## Caenorhabditis elegans got-2.1 – Aspartate aminotransferase [O01804]

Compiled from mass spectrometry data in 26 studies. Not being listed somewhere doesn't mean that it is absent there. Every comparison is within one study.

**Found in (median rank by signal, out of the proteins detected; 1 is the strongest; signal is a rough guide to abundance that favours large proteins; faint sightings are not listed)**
whole animal | no. 680 of 4700 (4 studies, 570 to 1300)
whole body | no. 700 of 4700 (7 studies, 280 to 1800)
gonad | no. 590 of 2500 (1 study)
embryo | no. 550 of 1900 (1 study)
whole organism | no. 1100 of 4100 (6 studies, 760 to 1600)
germline | no. 500 of 720 (1 study)
adult worm | no. 930 of 2100 (1 study)
young adult | no. 1500 of 5200 (2 studies)
whole worm | no. 960 of 1400 (1 study)
intestine | no. 1300 of 2100 (1 study)
larva | no. 2100 of 3300 (1 study)

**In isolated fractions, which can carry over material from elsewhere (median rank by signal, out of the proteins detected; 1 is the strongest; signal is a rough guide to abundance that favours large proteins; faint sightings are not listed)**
whole animal, insoluble fraction | no. 1100 of 3900 (1 study)

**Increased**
adult day 10 vs adult day 5 [single whole adult Caenorhabditis elegans worms]: 1.7× (n=10)

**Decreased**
adult day 5 vs adult day 1 [single whole adult Caenorhabditis elegans worms]: 1.8× (n=11)
day 6 vs day 0, wild type [insoluble protein aggregates from Caenorhabditis elegans]: 2.6× (n=3)

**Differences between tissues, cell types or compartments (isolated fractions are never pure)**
gonad vs intestine, single-worm tissue [Caenorhabditis elegans]: 4.8× higher (n=6)
gonad vs intestine, tissue pooled from five worms [Caenorhabditis elegans]: 4.4× higher (n=4)
gonad vs intestine [Caenorhabditis elegans]: 3.1× higher (n=3)